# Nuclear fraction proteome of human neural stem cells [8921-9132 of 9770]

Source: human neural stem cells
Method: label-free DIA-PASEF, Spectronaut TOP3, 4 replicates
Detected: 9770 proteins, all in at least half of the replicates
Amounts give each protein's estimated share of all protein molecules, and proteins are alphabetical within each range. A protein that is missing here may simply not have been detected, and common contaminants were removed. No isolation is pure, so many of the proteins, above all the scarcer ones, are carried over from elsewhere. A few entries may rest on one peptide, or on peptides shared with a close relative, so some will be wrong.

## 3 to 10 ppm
ACBD7, Acyl-CoA-binding domain-containing protein 7
ACOX2, Peroxisomal acyl-coenzyme A oxidase 2 — usual location: peroxisome
ACYP2, Acylphosphatase-2
ADAMTS7, A disintegrin and metalloproteinase with thrombospondin motifs 7 — usual location: secreted and extracellular space
ADCK5, Uncharacterized aarF domain-containing protein kinase 5 — usual location: membrane
AHI1, Jouberin — usual location: cytoplasm and cytoskeleton
AMMECR1, Nuclear protein AMMECR1 — usual location: nucleus
ANKRD16, Ankyrin repeat domain-containing protein 16 — usual location: cytoplasm and nucleus
ANKRD44, Serine/threonine-protein phosphatase 6 regulatory ankyrin repeat subunit B
ANKRD50, Ankyrin repeat domain-containing protein 50 — usual location: endosome
AP1AR, AP-1 complex-associated regulatory protein — usual location: Golgi and late endosome
AP5B1, AP-5 complex subunit beta-1
ARHGAP44, Rho GTPase-activating protein 44 — usual location: cell projection and dendritic spine
ARMCX5, Armadillo repeat-containing X-linked protein 5
ARMCX6, Protein ARMCX6 — usual location: mitochondrion
ARMH3, Armadillo-like helical domain-containing protein 3 — usual location: Golgi and cytoplasm
ASB6, Ankyrin repeat and SOCS box protein 6 — usual location: cytoplasm
ATOX1, Copper transport protein ATOX1
BCHE, Cholinesterase — usual location: secreted
BLOC1S5, Biogenesis of lysosome-related organelles complex 1 subunit 5
BNC2, Zinc finger protein basonuclin-2 — usual location: nucleus
BORCS7, BLOC-1-related complex subunit 7 — usual location: lysosome
C2orf42, Uncharacterized protein C2orf42
CABLES1, CDK5 and ABL1 enzyme substrate 1 — usual location: nucleus and cytoplasm
CARF, Calcium-responsive transcription factor — usual location: nucleus
CCDC15, Coiled-coil domain-containing protein 15 — usual location: cytoplasm and cytoskeleton
CCHCR1, Coiled-coil alpha-helical rod protein 1 — usual location: cytoplasm and nucleus
CDC42EP2, Cdc42 effector protein 2 — usual location: endomembrane system and cytoplasm
CEP164, Centrosomal protein of 164 kDa — usual location: cytoplasm and cytoskeleton
CEP63, Centrosomal protein of 63 kDa — usual location: cytoplasm and cytoskeleton
CFAP47, Cilia- and flagella-associated protein 47 — usual location: cytoplasm and cytoskeleton
CHFR, E3 ubiquitin-protein ligase CHFR — usual location: nucleus and pml body
CHML, Rab proteins geranylgeranyltransferase component A 2 — usual location: cytoplasm and cytosol
CKM, Creatine kinase M-type — usual location: cytoplasm
CLEC16A, Protein CLEC16A — usual location: endosome membrane and lysosome
CMTM5, CKLF-like MARVEL transmembrane domain-containing protein 5 — usual location: membrane
COL12A1, Collagen alpha-1(XII) chain — usual location: secreted and extracellular space
COL9A1, Collagen alpha-1(IX) chain — usual location: secreted and extracellular space
COPRS, Coordinator of PRMT5 and differentiation stimulator — usual location: nucleus
CPAP, Centrosomal P4.1-associated protein — usual location: cytoplasm and cytoskeleton
CST3, Cystatin-C — usual location: secreted
CYLD, Ubiquitin carboxyl-terminal hydrolase CYLD — usual location: cytoplasm and perinuclear region
CYP27C1, Cytochrome P450 27C1 — usual location: mitochondrion
CYRIA, CYFIP-related Rac1 interactor A — usual location: membrane
DCBLD1, Discoidin, CUB and LCCL domain-containing protein 1 — usual location: membrane
DCLRE1A, DNA cross-link repair 1A protein — usual location: nucleus
DENND4B, DENN domain-containing protein 4B — usual location: Golgi
DIO3, Thyroxine 5-deiodinase — usual location: cell membrane and endosome membrane
DMXL1, DmX-like protein 1
DPF3, Zinc finger protein DPF3 — usual location: nucleus
DPP10, Inactive dipeptidyl peptidase 10 — usual location: cell membrane
DUSP16, Dual specificity protein phosphatase 16 — usual location: cytoplasm and nucleus
DXO, Decapping and exoribonuclease protein — usual location: nucleus
DYRK2, Dual specificity tyrosine-phosphorylation-regulated kinase 2 — usual location: cytoplasm and nucleus
DYSF, Dysferlin — usual location: cell membrane and sarcolemma
EEF1AKMT2, EEF1A lysine methyltransferase 2 — usual location: cytoplasm and nucleus
EMC9, ER membrane protein complex subunit 9 — usual location: endoplasmic reticulum
ENC1, Ectoderm-neural cortex protein 1 — usual location: nucleus and cytoplasm
EYA4, Protein phosphatase EYA4 — usual location: cytoplasm and nucleus
FAM168A, Protein FAM168A
FAM219A, Protein FAM219A
FAM89B, Leucine repeat adapter protein 25 — usual location: cytoplasm and cell projection
FBXW4, F-box/WD repeat-containing protein 4
FEZF1, Fez family zinc finger protein 1 — usual location: nucleus
FHIP2B, FHF complex subunit HOOK-interacting protein 2B
FRMD3, FERM domain-containing protein 3 — usual location: membrane
FSIP2, Fibrous sheath-interacting protein 2
GFRA1, GDNF family receptor alpha-1 — usual location: cell membrane and Golgi
GGACT, Gamma-glutamylaminecyclotransferase
GLI4, Zinc finger protein GLI4 — usual location: nucleus
GPNMB, Transmembrane glycoprotein NMB — usual location: cell membrane and melanosome membrane
GTF3A, Transcription factor IIIA — usual location: nucleus
HDDC3, Guanosine-3',5'-bis(diphosphate) 3'-pyrophosphohydrolase MESH1
HEMK2, Methyltransferase HEMK2 — usual location: nucleus
HEXIM2, Protein HEXIM2 — usual location: nucleus
HOOK1, Protein Hook homolog 1 — usual location: cytoplasm and cytoskeleton
HSCB, Iron-sulfur cluster co-chaperone protein HscB — usual location: cytoplasm and mitochondrion
HSD11B1L, Hydroxysteroid 11-beta-dehydrogenase 1-like protein — usual location: secreted
HSPBAP1, HSPB1-associated protein 1 — usual location: cytoplasm
INIP, SOSS complex subunit C — usual location: nucleus
IPPK, Inositol-pentakisphosphate 2-kinase — usual location: cytoplasm and nucleus
ITFG2, KICSTOR complex protein ITFG2 — usual location: lysosome
ITPA, Inosine triphosphate pyrophosphatase — usual location: cytoplasm
ITPKC, Inositol-trisphosphate 3-kinase C — usual location: nucleus and cytoplasm
JAK2, Tyrosine-protein kinase JAK2 — usual location: endomembrane system and cytoplasm
KCNC1, Voltage-gated potassium channel KCNC1 — usual location: cell membrane and cell projection
KIAA0753, Protein moonraker — usual location: cytoplasm and cytoskeleton
KIF16B, Kinesin-like protein KIF16B — usual location: cytoplasm and cytoskeleton
KLHL13, Kelch-like protein 13
KLHL25, Kelch-like protein 25
LETM2, LETM1 domain-containing protein LETM2, mitochondrial — usual location: mitochondrion
LGI1, Leucine-rich glioma-inactivated protein 1 — usual location: secreted and synapse
LRRC14, Leucine-rich repeat-containing protein 14 — usual location: cytoplasm
LTBP2, Latent-transforming growth factor beta-binding protein 2 — usual location: secreted and extracellular space
MADD, MAP kinase-activating death domain protein — usual location: cell membrane and cytoplasm
MAST3, Microtubule-associated serine/threonine-protein kinase 3 — usual location: cytoplasm
MATK, Megakaryocyte-associated tyrosine-protein kinase — usual location: cytoplasm and membrane
MBTPS1, Membrane-bound transcription factor site-1 protease — usual location: endoplasmic reticulum and Golgi
MCC, Colorectal mutant cancer protein — usual location: cell membrane and cell projection
MIIP, Migration and invasion-inhibitory protein
MOAP1, Modulator of apoptosis 1 — usual location: cytoplasm and cytosol
NAGPA, N-acetylglucosamine-1-phosphodiester alpha-N-acetylglucosaminidase — usual location: Golgi
NAV2, Neuron navigator 2 — usual location: nucleus
NAV3, Neuron navigator 3 — usual location: nucleus
NDST2, Bifunctional heparan sulfate N-deacetylase/N-sulfotransferase 2 — usual location: Golgi
NINJ1, Ninjurin-1 — usual location: cell membrane and synaptic cell membrane
NPEPL1, Probable aminopeptidase NPEPL1
OSTN, Osteocrin — usual location: secreted
PANK2, Pantothenate kinase 2, mitochondrial — usual location: mitochondrion and nucleus
PAX7, Paired box protein Pax-7 — usual location: nucleus
PHKA1, Phosphorylase b kinase regulatory subunit alpha, skeletal muscle isoform — usual location: cell membrane
PIK3IP1, Phosphoinositide-3-kinase-interacting protein 1 — usual location: cell membrane
PLEKHB2, Pleckstrin homology domain-containing family B member 2 — usual location: recycling endosome membrane
PLXNA4, Plexin-A4 — usual location: cell membrane
PMM1, Phosphomannomutase 1 — usual location: cytoplasm
POC1B, POC1 centriolar protein homolog B — usual location: cytoplasm and cytoskeleton
PPDPF, Pancreatic progenitor cell differentiation and proliferation factor
PPM1E, Protein phosphatase 1E — usual location: nucleus and cytoplasm
PPP1R26, Protein phosphatase 1 regulatory subunit 26 — usual location: nucleus and nucleolus
PPP1R3F, Protein phosphatase 1 regulatory subunit 3F — usual location: membrane
PRH1, Salivary acidic proline-rich phosphoprotein 1/2 — usual location: secreted
PRKAR1B, cAMP-dependent protein kinase type I-beta regulatory subunit — usual location: cell membrane
PTS, 6-pyruvoyl tetrahydrobiopterin synthase
PYGM, Glycogen phosphorylase, muscle form
RAD51B, DNA repair protein RAD51 homolog 2 — usual location: nucleus
RAD9A, Cell cycle checkpoint control protein RAD9A — usual location: nucleus
RANGRF, Ran guanine nucleotide release factor — usual location: nucleus and cytoplasm
RBL2, Retinoblastoma-like protein 2 — usual location: nucleus
REC8, Meiotic recombination protein REC8 homolog — usual location: nucleus and chromosome
RGS20, Regulator of G-protein signaling 20 — usual location: membrane and nucleus
RIGI, Antiviral innate immune response receptor RIG-I — usual location: cytoplasm and cell projection
RIMS3, Regulating synaptic membrane exocytosis protein 3 — usual location: synapse
RIOK3, Serine/threonine-protein kinase RIO3 — usual location: cytoplasm
RNF123, E3 ubiquitin-protein ligase RNF123 — usual location: cytoplasm
RTL1, Retrotransposon-like protein 1 — usual location: membrane
RTL6, Retrotransposon Gag-like protein 6
RWDD2B, RWD domain-containing protein 2B
SAMD10, Sterile alpha motif domain-containing protein 10
SASH1, SAM and SH3 domain-containing protein 1 — usual location: cytoplasm
SCN11A, Sodium channel protein type 11 subunit alpha — usual location: cell membrane
SCN9A, Sodium channel protein type 9 subunit alpha — usual location: cell membrane and cell projection
SEC14L2, SEC14-like protein 2 — usual location: cytoplasm and nucleus
SHISAL2B, Protein shisa-like-2B — usual location: membrane
SIX6, Homeobox protein SIX6 — usual location: nucleus
SLC16A14, Monocarboxylate transporter 14 — usual location: cell membrane
SLC19A2, Thiamine transporter 1 — usual location: cell membrane
SLC25A16, Solute carrier family 25 member 16 — usual location: mitochondrion
SLC25A23, Mitochondrial adenyl nucleotide antiporter SLC25A23 — usual location: mitochondrion
SLC25A36, Solute carrier family 25 member 36 — usual location: mitochondrion
SLC35D2, Nucleotide sugar transporter SLC35D2 — usual location: Golgi
SLC35E2B, Solute carrier family 35 member E2B — usual location: membrane
SMIM19, Small integral membrane protein 19 — usual location: membrane
SMIM26, Small integral membrane protein 26 — usual location: mitochondrion
SMYD2, N-lysine methyltransferase SMYD2 — usual location: cytoplasm and cytosol
SNAP91, Clathrin coat assembly protein AP180 — usual location: cell membrane and membrane
SNX14, Sorting nexin-14 — usual location: lysosome and late endosome membrane
SNX21, Sorting nexin-21 — usual location: cytoplasmic vesicle membrane and early endosome membrane
SOCS6, Suppressor of cytokine signaling 6
SPR, Sepiapterin reductase — usual location: cytoplasm
SPRY2, Protein sprouty homolog 2 — usual location: cytoplasm and cytoskeleton
STIL, SCL-interrupting locus protein — usual location: cytoplasm and cytosol
STK11, Serine/threonine-protein kinase STK11 — usual location: nucleus and cytoplasm
STRIP2, Striatin-interacting protein 2 — usual location: cytoplasm
SYNJ1, Synaptojanin-1 — usual location: cytoplasm and perinuclear region
TARBP1, tRNA (guanosine(18)-2'-O)-methyltransferase TARBP1
TBC1D10A, TBC1 domain family member 10A — usual location: cell projection and microvillus
TGFBRAP1, Transforming growth factor-beta receptor-associated protein 1 — usual location: cytoplasm and early endosome
THADA, tRNA (32-2'-O)-methyltransferase regulator THADA
TLNRD1, Talin rod domain-containing protein 1
TMC7, Transmembrane channel-like protein 7 — usual location: membrane
TMEM132C, Transmembrane protein 132C — usual location: membrane
TMEM178A, Transmembrane protein 178A — usual location: endoplasmic reticulum
TMEM186, Transmembrane protein 186 — usual location: mitochondrion
TMEM62, Transmembrane protein 62 — usual location: membrane
TNFAIP8, Tumor necrosis factor alpha-induced protein 8 — usual location: cytoplasm
TNFRSF10D, Tumor necrosis factor receptor superfamily member 10D — usual location: membrane
TNS1, Tensin-1 — usual location: cell surface and cell junction
TRIM68, E3 ubiquitin-protein ligase TRIM68 — usual location: cytoplasm and perinuclear region
TRPC4, Short transient receptor potential channel 4 — usual location: cell membrane
TSPO, Translocator protein — usual location: mitochondrion
TUBD1, Tubulin delta chain — usual location: nucleus and cytoplasm
UBXN2B, UBX domain-containing protein 2B — usual location: nucleus and cytoplasm
UEVLD, Ubiquitin-conjugating enzyme E2 variant 3
UGT8, 2-hydroxyacylsphingosine 1-beta-galactosyltransferase — usual location: membrane and endoplasmic reticulum
VAV3, Guanine nucleotide exchange factor VAV3
VPS37A, Vacuolar protein sorting-associated protein 37A — usual location: late endosome membrane and nucleus
WIPF3, WAS/WASL-interacting protein family member 3 — usual location: cytoplasm
WIPI1, WD repeat domain phosphoinositide-interacting protein 1 — usual location: Golgi and endosome
WNT2B, Protein Wnt-2b — usual location: secreted and extracellular space
ZFAND2B, AN1-type zinc finger protein 2B — usual location: endoplasmic reticulum
ZFAND5, AN1-type zinc finger protein 5 — usual location: cytoplasm
ZFPM1, Zinc finger protein ZFPM1 — usual location: nucleus
ZIK1, Zinc finger protein interacting with ribonucleoprotein K — usual location: nucleus
ZNF10, Zinc finger protein 10 — usual location: nucleus
ZNF100, Zinc finger protein 100 — usual location: nucleus
ZNF141, Zinc finger protein 141 — usual location: nucleus
ZNF18, Zinc finger protein 18 — usual location: nucleus
ZNF248, Zinc finger protein 248 — usual location: nucleus
ZNF385B, Zinc finger protein 385B — usual location: nucleus
ZNF395, Zinc finger protein 395 — usual location: cytoplasm and nucleus
ZNF417, Zinc finger protein 417 — usual location: nucleus
ZNF419, Zinc finger protein 419 — usual location: nucleus
ZNF548, Zinc finger protein 548 — usual location: nucleus
ZNF583, Zinc finger protein 583 — usual location: nucleus
ZNF594, Zinc finger protein 594 — usual location: nucleus
ZNF605, Zinc finger protein 605 — usual location: nucleus
ZNF611, Zinc finger protein 611 — usual location: nucleus
ZNF628, Zinc finger protein 628 — usual location: nucleus
ZNF70, Zinc finger protein 70 — usual location: nucleus
ZNF74, Zinc finger protein 74 — usual location: nucleus
ZNF827, Zinc finger protein 827 — usual location: nucleus and chromosome
ZNF92, Zinc finger protein 92 — usual location: nucleus